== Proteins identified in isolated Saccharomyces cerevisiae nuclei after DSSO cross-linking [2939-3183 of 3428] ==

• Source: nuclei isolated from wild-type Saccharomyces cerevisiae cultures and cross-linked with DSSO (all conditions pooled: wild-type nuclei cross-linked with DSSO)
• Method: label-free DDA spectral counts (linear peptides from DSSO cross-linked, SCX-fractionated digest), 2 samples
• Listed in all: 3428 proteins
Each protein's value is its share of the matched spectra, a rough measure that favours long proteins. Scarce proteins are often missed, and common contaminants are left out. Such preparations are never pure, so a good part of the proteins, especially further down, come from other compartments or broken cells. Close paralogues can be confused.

CHS6 (Chitin biosynthesis protein CHS6): 45 ppm, annotated in: Golgi; KAP104 (Importin subunit beta-2): 45 ppm, annotated in: cytoplasm and nucleus; MET7 (Folylpolyglutamate synthase): 45 ppm, annotated in: mitochondrion and cytoplasm; GRR1 (SCF E3 ubiquitin ligase complex F-box protein GRR1): 44 ppm, annotated in: membrane; TIP41 (Type 2A phosphatase activator TIP41): 44 ppm, annotated in: cytoplasm and nucleus; FAR1 (Cyclin-dependent kinase inhibitor FAR1): 44 ppm; FAR7 (Factor arrest protein 7): 44 ppm; SLD5 (DNA replication complex GINS protein SLD5): 44 ppm, annotated in: nucleus; SYT1 (Arf guanine nucleotide exchange factor SYT1): 44 ppm, annotated in: cytoplasm; YPL247C (WD repeat-containing protein YPL247C): 44 ppm, annotated in: cytoplasm and nucleus; HST1 (NAD-dependent protein deacetylase HST1): 44 ppm, annotated in: nucleus; MUK1 (Protein MUK1): 44 ppm, annotated in: cytoplasm; URK1 (Uridine kinase): 44 ppm, annotated in: cytoplasm and nucleus; WHI2 (Growth regulation protein): 44 ppm; GUF1 (Translation factor GUF1, mitochondrial): 44 ppm, annotated in: mitochondrion; AIP1 (Actin-interacting protein 1): 44 ppm, annotated in: cytoplasm and cytoskeleton; IFM1 (Translation initiation factor IF-2, mitochondrial): 44 ppm, annotated in: mitochondrion; RPH1 (DNA damage-responsive transcriptional repressor RPH1): 44 ppm, annotated in: nucleus; YKL018C-A (Uncharacterized protein YKL018C-A): 44 ppm, annotated in: cytoplasm; SVP26 (Protein SVP26): 44 ppm, annotated in: Golgi; RAD24 (Checkpoint protein RAD24): 44 ppm, annotated in: nucleus; SDH5 (Succinate dehydrogenase assembly factor 2, mitochondrial): 44 ppm, annotated in: mitochondrion; URA1 (Dihydroorotate dehydrogenase (fumarate)): 44 ppm, annotated in: cytoplasm; BTT1 (Nascent polypeptide-associated complex subunit beta-2): 44 ppm, annotated in: cytoplasm and nucleus.
RAD7 (DNA repair protein RAD7): 44 ppm; GLN3 (Nitrogen regulatory protein GLN3): 44 ppm, annotated in: nucleus; MUM2 (Protein MUM2): 44 ppm, annotated in: cytoplasm and nucleus; INP1 (Inheritance of peroxisomes protein 1): 44 ppm, annotated in: peroxisome; CGI121 (EKC/KEOPS complex subunit CGI121): 44 ppm, annotated in: nucleus and chromosome; YFR045W (Uncharacterized mitochondrial carrier YFR045W): 44 ppm, annotated in: mitochondrion; GTR2 (GTP-binding protein GTR2): 44 ppm, annotated in: vacuole; SFL1 (Flocculation suppression protein): 44 ppm, annotated in: nucleus; BMT2 (25S rRNA (adenine(2142)-N(1))-methyltransferase): 44 ppm, annotated in: nucleus and nucleolus; SWD3 (COMPASS component SWD3): 44 ppm, annotated in: nucleus and chromosome; PRP42 (U1 small nuclear ribonucleoprotein component PRP42): 44 ppm, annotated in: nucleus; MOT3 (Transcriptional activator/repressor MOT3): 44 ppm, annotated in: nucleus; RIA1 (Ribosome assembly protein 1): 44 ppm, annotated in: cytoplasm; EAF7 (Chromatin modification-related protein EAF7): 44 ppm, annotated in: nucleus; PRP45 (Pre-mRNA-processing protein 45): 44 ppm, annotated in: nucleus; AIM29 (Altered inheritance rate of mitochondria protein 29): 44 ppm, annotated in: cytoplasm; PET8 (Putative mitochondrial carrier protein PET8): 43 ppm, annotated in: mitochondrion; FOX2 (Peroxisomal hydratase-dehydrogenase-epimerase): 42 ppm, annotated in: peroxisome; CRT10 (Protein CRT10): 42 ppm; DUR1,2 (Urea amidolyase): 42 ppm; CSM3 (Chromosome segregation in meiosis protein 3): 42 ppm, annotated in: nucleus; GAD1 (Glutamate decarboxylase): 42 ppm; ODC2 (Mitochondrial 2-oxodicarboxylate carrier 2): 42 ppm, annotated in: mitochondrion; EFM1 (Protein-lysine N-methyltransferase EFM1): 42 ppm, annotated in: cytoplasm.
AVT4 (Vacuolar amino acid transporter 4): 42 ppm, annotated in: vacuole; PEX13 (Peroxisomal membrane protein PEX13): 42 ppm, annotated in: peroxisome; ROD1 (Protein ROD1): 42 ppm, annotated in: membrane; ACL4 (Assembly chaperone of RPL4): 42 ppm, annotated in: cytoplasm and nucleus; MRS6 (Rab proteins geranylgeranyltransferase component A): 42 ppm; TGL4 (Triacylglycerol lipase 4): 42 ppm, annotated in: lipid droplet; GID8 (GID complex subunit 8): 42 ppm, annotated in: nucleus and cytoplasm; RRN11 (RNA polymerase I-specific transcription initiation factor RRN11): 42 ppm, annotated in: nucleus and nucleolus; GIC2 (GTPase-interacting component 2): 42 ppm, annotated in: bud neck and bud tip; ARO80 (Transcriptional activator ARO80): 42 ppm, annotated in: nucleus; MDH2 (Malate dehydrogenase, cytoplasmic): 42 ppm, annotated in: cytoplasm; STE12 (Protein STE12): 42 ppm, annotated in: nucleus; YBR241C (Probable metabolite transport protein YBR241C): 42 ppm, annotated in: vacuole; TTI1 (TEL2-interacting protein 1): 42 ppm, annotated in: cytoplasm and nucleus; ALB1 (Ribosome biogenesis protein ALB1): 41 ppm, detected in 1 of 2, annotated in: cytoplasm and nucleus; AGE2 (ADP-ribosylation factor GTPase-activating protein effector protein 2): 41 ppm, detected in 1 of 2, annotated in: cytoplasm and Golgi; SPC72 (Gamma tubulin complex adapter SPC72): 41 ppm, detected in 1 of 2, annotated in: cytoplasm and cytoskeleton; VPS30 (Vacuolar protein sorting-associated protein 30): 41 ppm, detected in 1 of 2, annotated in: endosome membrane and vacuole; DIE2 (Dol-P-Glc:Glc(2)Man(9)GlcNAc(2)-PP-Dol alpha-1,2-glucosyltransferase): 41 ppm, detected in 1 of 2, annotated in: endoplasmic reticulum; YPR127W (Putative pyridoxal reductase): 41 ppm, detected in 1 of 2, annotated in: cytoplasm and nucleus; PEF1 (Peflin): 41 ppm, detected in 1 of 2, annotated in: cytoplasm and nucleus; GPP2 (Glycerol-1-phosphate phosphohydrolase 2): 41 ppm, detected in 1 of 2, annotated in: cytoplasm and nucleus; SHE4 (SWI5-dependent HO expression protein 4): 41 ppm, annotated in: cytoplasm; MRP21 (Small ribosomal subunit protein bS21m): 41 ppm, annotated in: mitochondrion.
CRM1 (Exportin-1): 41 ppm, annotated in: nucleus and cytoplasm; RTS2 (Zinc finger protein RTS2): 40 ppm, annotated in: nucleus; SIT4 (Serine/threonine-protein phosphatase PP1-1): 40 ppm, annotated in: cytoplasm; YHL008C (Uncharacterized transporter YHL008C): 40 ppm, annotated in: membrane; SET3 (SET domain-containing protein 3): 40 ppm; TVP18 (Golgi apparatus membrane protein TVP18): 40 ppm, annotated in: Golgi; RSF2 (Respiration factor 2): 40 ppm, annotated in: nucleus; DFG5 (Mannan endo-1,6-alpha-mannosidase DFG5): 40 ppm, annotated in: cell membrane; VPS27 (Vacuolar protein sorting-associated protein 27): 40 ppm, annotated in: endosome membrane; SCM4 (Protein SCM4): 40 ppm, annotated in: membrane; SUI2 (Eukaryotic translation initiation factor 2 subunit alpha): 40 ppm, annotated in: cytoplasm and cytosol; MDM1 (Structural protein MDM1): 40 ppm, annotated in: cytoplasm; MRS1 (Mitochondrial RNA-splicing protein MRS1): 40 ppm, annotated in: mitochondrion; ARG2 (Amino-acid acetyltransferase, mitochondrial): 40 ppm, annotated in: mitochondrion; TRM5 (tRNA (guanine(37)-N(1))-methyltransferase): 40 ppm, annotated in: mitochondrion and nucleus; MMS2 (Ubiquitin-conjugating enzyme variant MMS2): 40 ppm; PET112 (Glutamyl-tRNA(Gln) amidotransferase subunit B, mitochondrial): 40 ppm, annotated in: mitochondrion; SEC12 (Guanine nucleotide-exchange factor SEC12): 40 ppm, annotated in: endoplasmic reticulum and Golgi; TOA1 (Transcription initiation factor IIA large subunit): 40 ppm, annotated in: cytoplasm and nucleus; BRR1 (Pre-mRNA-splicing factor BRR1): 40 ppm, annotated in: nucleus; RPC11 (DNA-directed RNA polymerase III subunit RPC10): 40 ppm, annotated in: nucleus and nucleolus; MDV1 (Mitochondrial division protein 1): 40 ppm, annotated in: mitochondrion; NAS2 (Probable 26S proteasome regulatory subunit p27): 40 ppm; SNX3 (Sorting nexin-3): 40 ppm, annotated in: cytoplasm and Golgi.
ATG9 (Autophagy-related protein 9): 40 ppm, annotated in: preautophagosomal structure membrane and cytoplasmic vesicle membrane; LAM5 (Membrane-anchored lipid-binding protein LAM5): 40 ppm, annotated in: endoplasmic reticulum; MOD5 (tRNA dimethylallyltransferase): 40 ppm, annotated in: cytoplasm and mitochondrion; MAK10 (N-alpha-acetyltransferase 35, NatC auxiliary subunit): 40 ppm, annotated in: cytoplasm; ERG25 (C-4 methylsterol oxidase ERG25): 40 ppm, annotated in: endoplasmic reticulum; UGA3 (Transcriptional activator protein UGA3): 40 ppm, annotated in: nucleus; ZRG8 (Zinc-regulated protein 8): 40 ppm, annotated in: cytoplasm and bud; KEL2 (Kelch repeat-containing protein 2): 40 ppm; URA6 (Uridylate kinase): 40 ppm, annotated in: cytoplasm and nucleus; RGD3 (Rho-GTPase-activating protein RGD3): 40 ppm, annotated in: cytoplasmic vesicle membrane and cell membrane; UBX4 (UBX domain-containing protein 4): 39 ppm, annotated in: nucleus and cytoplasm; KIP2 (Kinesin-like protein KIP2): 39 ppm, annotated in: cytoplasm and cytoskeleton; CAF120 (CCR4-NOT transcriptional complex subunit CAF120): 39 ppm, annotated in: cytoplasm and nucleus; NKP1 (Inner kinetochore subunit NKP1): 39 ppm, annotated in: nucleus and chromosome; MSC2 (Probable zinc transporter MSC2): 39 ppm, annotated in: endoplasmic reticulum and nucleus; MSI1 (Histone-binding protein MSI1): 39 ppm, annotated in: cytoplasm and nucleus; ALK2 (Serine/threonine-protein kinase Haspin homolog ALK2): 39 ppm; VPS71 (Vacuolar protein sorting-associated protein 71): 38 ppm, annotated in: nucleus; NSI1 (RNA polymerase I termination factor): 38 ppm, annotated in: nucleus and nucleolus; OM14 (Mitochondrial outer membrane protein OM14): 38 ppm, annotated in: mitochondrion; AIM22 (Putative lipoate-protein ligase A): 38 ppm; FKH2 (Fork head protein homolog 2): 38 ppm, annotated in: nucleus and cytoplasm; RAM2 (Protein farnesyltransferase/geranylgeranyltransferase type-1 subunit alpha): 38 ppm, annotated in: cytoplasm; PXL1 (Paxillin-like protein 1): 38 ppm.
SAP1 (Protein SAP1): 38 ppm; CNS1 (Hsp70/Hsp90 co-chaperone CNS1): 38 ppm, annotated in: cytoplasm; TIM8 (Mitochondrial import inner membrane translocase subunit TIM8): 38 ppm, annotated in: mitochondrion; GLC8 (Protein GLC8): 38 ppm; GSH1 (Glutamate--cysteine ligase): 38 ppm; HMS2 (Probable transcription factor HMS2): 38 ppm, annotated in: cytoplasm and nucleus; NOP19 (Nucleolar protein 19): 38 ppm, annotated in: nucleus and nucleolus; VPS70 (Vacuolar protein sorting-associated protein 70): 38 ppm, annotated in: membrane; SCM3 (Protein SCM3): 38 ppm, annotated in: nucleus; ASI3 (Probable ERAD-associated E3 ubiquitin-protein ligase ASI1): 38 ppm, annotated in: nucleus; TRS23 (Trafficking protein particle complex subunit 23): 38 ppm, annotated in: Golgi and endoplasmic reticulum; VBA4 (Vacuolar basic amino acid transporter 4): 38 ppm, annotated in: vacuole; RTP1 (RNA polymerase II assembly factor RTP1): 38 ppm, annotated in: cytoplasm; YDL085C-A (SERF-like protein YDL085C-A): 38 ppm, annotated in: cytoplasm and nucleus; YHR112C (Uncharacterized trans-sulfuration enzyme YHR112C): 38 ppm; ERG8 (Phosphomevalonate kinase): 38 ppm, annotated in: cytoplasm; SKO1 (CRE-binding bZIP protein SKO1): 38 ppm, annotated in: nucleus; MCH4 (Probable transporter MCH4): 37 ppm, detected in 1 of 2, annotated in: membrane; ABD1 (mRNA cap guanine-N(7) methyltransferase): 37 ppm, detected in 1 of 2, annotated in: nucleus; ATP19 (ATP synthase subunit K, mitochondrial): 36 ppm, annotated in: mitochondrion; SUS1 (SAGA complex subunit SUS1): 36 ppm, annotated in: nucleus and nucleoplasm; AIM20 (Altered inheritance of mitochondria protein 20): 36 ppm, annotated in: vacuole; SMM1 (tRNA-dihydrouridine(20) synthase [NAD(P)+]): 36 ppm, annotated in: cytoplasm and nucleus; PEX29 (Peroxisomal membrane protein PEX29): 36 ppm, annotated in: peroxisome.
MLC2 (Myosin light chain 2): 36 ppm, annotated in: bud neck; SEN34 (tRNA-splicing endonuclease subunit SEN34): 36 ppm, annotated in: nucleus and endomembrane system; RSM7 (Small ribosomal subunit protein uS7m): 36 ppm, annotated in: mitochondrion; ICE2 (Protein ICE2): 36 ppm, annotated in: endoplasmic reticulum; GRX5 (Monothiol glutaredoxin-5, mitochondrial): 36 ppm, annotated in: mitochondrion; TRS31 (Trafficking protein particle complex subunit 31): 36 ppm, annotated in: Golgi and endoplasmic reticulum; PZF1 (Transcription factor IIIA): 36 ppm, annotated in: nucleus; RRT2 (Diphthine methyltransferase): 36 ppm, annotated in: cytoplasm and endosome; RRP46 (Exosome complex component RRP46): 36 ppm, annotated in: cytoplasm and nucleus; TCM62 (Mitochondrial chaperone TCM62): 36 ppm, annotated in: mitochondrion; UBC9 (SUMO-conjugating enzyme UBC9): 36 ppm, annotated in: nucleus; RHO3 (GTP-binding protein RHO3): 36 ppm, annotated in: cell membrane; SRB5 (Mediator of RNA polymerase II transcription subunit 18): 36 ppm, annotated in: nucleus; RRP42 (Exosome complex component RRP42): 36 ppm, annotated in: cytoplasm and nucleus; VMA22 (Vacuolar ATPase assembly protein VMA22): 36 ppm; YUR1 (Probable mannosyltransferase YUR1): 36 ppm, annotated in: Golgi; SYH1 (SMY2 homolog 2): 36 ppm, annotated in: cytoplasm; CEF1 (Pre-mRNA-splicing factor CEF1): 36 ppm, annotated in: cytoplasm and nucleus; URC2 (Uracil catabolism protein 2): 36 ppm, annotated in: cytoplasm and nucleus; PPN2 (Zinc-dependent endopolyphosphatase): 36 ppm, annotated in: vacuole; HIS7 (Imidazole glycerol phosphate synthase hisHF): 36 ppm; YMR130W (Uncharacterized protein YMR130W): 36 ppm; CAT5 (5-demethoxyubiquinone hydroxylase, mitochondrial): 36 ppm, annotated in: mitochondrion; AQR1 (Probable transporter AQR1): 36 ppm, annotated in: membrane.
MOB2 (CBK1 kinase activator protein MOB2): 36 ppm, annotated in: nucleus and cytoplasm; GEP5 (Genetic interactor of prohibitin 5, mitochondrial): 36 ppm, annotated in: mitochondrion; GRX1 (Glutaredoxin-1): 36 ppm, annotated in: cytoplasm and nucleus; CTP1 (Tricarboxylate transport protein): 36 ppm, annotated in: mitochondrion; YBL059W (Uncharacterized protein YBL059W): 35 ppm, detected in 1 of 2, annotated in: mitochondrion; SEF1 (Putative transcription factor SEF1): 35 ppm, detected in 1 of 2, annotated in: nucleus; RPL22A (Large ribosomal subunit protein eL22A): 35 ppm, detected in 1 of 2, annotated in: cytoplasm; RAD4 (DNA repair protein RAD4): 35 ppm, detected in 1 of 2, annotated in: cytoplasm and nucleus; MCM21 (Inner kinetochore subunit MCM21): 35 ppm, detected in 1 of 2, annotated in: nucleus and chromosome; YHR078W (Uncharacterized protein YHR078W): 35 ppm, detected in 1 of 2, annotated in: membrane; YPL109C (ABC1 family protein YPL109C, mitochondrial): 35 ppm, detected in 1 of 2, annotated in: mitochondrion; SCS22 (Vesicle-associated membrane protein-associated protein SCS22): 35 ppm, detected in 1 of 2, annotated in: membrane; TRP3 (Multifunctional tryptophan biosynthesis protein): 35 ppm, detected in 1 of 2; LCD1 (DNA damage checkpoint protein LCD1): 35 ppm, detected in 1 of 2, annotated in: cytoplasm and nucleus; VHC1 (Vacuolar cation-chloride cotransporter 1): 35 ppm, detected in 1 of 2, annotated in: vacuole; YPR172W (Pyridoxamine 5'-phosphate oxidase homolog): 35 ppm, detected in 1 of 2, annotated in: cytoplasm and nucleus; CAB2 (Phosphopantothenate--cysteine ligase CAB2): 35 ppm, detected in 1 of 2, annotated in: cytoplasm and nucleus; MAF1 (Repressor of RNA polymerase III transcription MAF1): 35 ppm, detected in 1 of 2, annotated in: cytoplasm and nucleus; YLR177W (Uncharacterized protein YLR177W): 35 ppm, detected in 1 of 2, annotated in: cytoplasm; COG5 (Conserved oligomeric Golgi complex subunit 5): 35 ppm, detected in 1 of 2, annotated in: Golgi; BNI4 (Protein BNI4): 35 ppm, detected in 1 of 2; PIG2 (GSY2-interacting protein PIG2): 35 ppm, detected in 1 of 2; NSE4 (Non-structural maintenance of chromosome element 4): 35 ppm, detected in 1 of 2, annotated in: nucleus; LDO45 (Lipid droplet organization protein LDO45): 35 ppm, detected in 1 of 2, annotated in: endoplasmic reticulum and lipid droplet.
NUR1 (Nuclear rim protein 1): 35 ppm, detected in 1 of 2, annotated in: nucleus; CTF8 (Chromosome transmission fidelity protein 8): 35 ppm, annotated in: nucleus; YDR090C (Uncharacterized membrane protein YDR090C): 34 ppm, annotated in: cell membrane; HEM4 (Uroporphyrinogen-III synthase): 34 ppm; MTD1 (Methylenetetrahydrofolate dehydrogenase [NAD(+)]): 34 ppm, annotated in: cytoplasm and nucleus; CDC16 (Anaphase-promoting complex subunit CDC16): 34 ppm, annotated in: nucleus; IRC6 (Increased recombination centers protein 6): 34 ppm; GSP2 (GTP-binding nuclear protein GSP2/CNR2): 34 ppm, annotated in: nucleus; ETP1 (RING finger protein ETP1): 34 ppm, annotated in: cytoplasm; PEP8 (Carboxypeptidase Y-deficient protein 8): 34 ppm; GCR1 (Glycolytic genes transcriptional activator GCR1): 34 ppm, annotated in: nucleus; RHO4 (GTP-binding protein RHO4): 34 ppm, annotated in: cell membrane; SSY1 (SPS-sensor component SSY1): 34 ppm, annotated in: cell membrane; TRM9 (tRNA (carboxymethyluridine(34)-5-O)-methyltransferase): 34 ppm, annotated in: cytoplasm and nucleus; ATG22 (Autophagy-related protein 22): 34 ppm, annotated in: vacuole; SEI1 (Seipin): 34 ppm, annotated in: endoplasmic reticulum; KAR4 (Karyogamy protein KAR4): 34 ppm, annotated in: nucleus and cytoplasm; RKM3 (Ribosomal lysine N-methyltransferase 3): 33 ppm, detected in 1 of 2, annotated in: nucleus; USB1 (U6 snRNA phosphodiesterase 1): 33 ppm, detected in 1 of 2, annotated in: nucleus and mitochondrion; TLG1 (t-SNARE affecting a late Golgi compartment protein 1): 33 ppm, detected in 1 of 2, annotated in: Golgi and early endosome membrane; ALG12 (Dol-P-Man:Man(7)GlcNAc(2)-PP-Dol alpha-1,6-mannosyltransferase): 33 ppm, detected in 1 of 2, annotated in: endoplasmic reticulum; RAD14 (DNA repair protein RAD14): 33 ppm, detected in 1 of 2, annotated in: nucleus; TIM18 (Mitochondrial import inner membrane translocase subunit TIM18): 33 ppm, detected in 1 of 2, annotated in: mitochondrion; PDR3 (Transcription factor PDR3): 32 ppm, annotated in: nucleus.
DAM1 (DASH complex subunit DAM1): 32 ppm, annotated in: nucleus and cytoplasm; SLG1 (Protein SLG1): 32 ppm, annotated in: cell membrane; YOR389W (Uncharacterized protein YOR389W): 32 ppm, annotated in: secreted; BET4 (Geranylgeranyl transferase type-2 subunit alpha): 32 ppm; MON1 (Vacuolar fusion protein MON1): 32 ppm, annotated in: endosome and multivesicular body membrane; MIP6 (RNA-binding protein MIP6): 32 ppm, annotated in: cytoplasm; MSC1 (Meiotic sister chromatid recombination protein 1): 32 ppm; FEN2 (Pantothenate transporter FEN2): 32 ppm, annotated in: cell membrane; ATS1 (Protein KTI13): 32 ppm, annotated in: cytoplasm; BNA1 (3-hydroxyanthranilate 3,4-dioxygenase): 32 ppm, annotated in: cytoplasm and nucleus; CBP1 (Cytochrome B pre-mRNA-processing protein 1): 32 ppm, annotated in: mitochondrion; UBP5 (Ubiquitin carboxyl-terminal hydrolase 5): 32 ppm; EXG2 (Glucan 1,3-beta-glucosidase 2): 32 ppm, annotated in: cell membrane; SNU23 (23 kDa U4/U6.U5 small nuclear ribonucleoprotein component): 32 ppm, annotated in: nucleus; TIM10 (Mitochondrial import inner membrane translocase subunit TIM10): 32 ppm, annotated in: mitochondrion; NMD4 (Nonsense-mediated decay protein 4): 32 ppm, annotated in: cytoplasm; PRE3 (Proteasome subunit beta type-1): 32 ppm, annotated in: cytoplasm and nucleus; YDR222W (SVF1-like protein YDR222W): 32 ppm, annotated in: cytoplasm; YBP2 (YAP1-binding protein 2): 32 ppm, annotated in: cytoplasm; POF1 (Nicotinamide mononucleotide adenylyltransferase): 32 ppm, annotated in: cytoplasm and nucleus; YRB30 (Ran-specific GTPase-activating protein 30): 32 ppm, annotated in: cytoplasm and nucleus; MSM1 (Methionine--tRNA ligase, mitochondrial): 32 ppm, annotated in: mitochondrion; BOP3 (Protein BOP3): 32 ppm, annotated in: cytoplasm and nucleus; ECM30 (Protein ECM30): 32 ppm, annotated in: cytoplasm.
YMR027W (Damage-control phosphatase YMR027W): 32 ppm; ATG17 (Autophagy-related protein 17): 32 ppm, annotated in: cytoplasm and preautophagosomal structure membrane; SLD2 (DNA replication regulator SLD2): 32 ppm, annotated in: nucleus; STF2 (ATPase-stabilizing factor 15 kDa protein): 32 ppm, annotated in: mitochondrion and cytoplasm; PET309 (Mitochondrial COX1 translation regulator PET309): 32 ppm, annotated in: mitochondrion.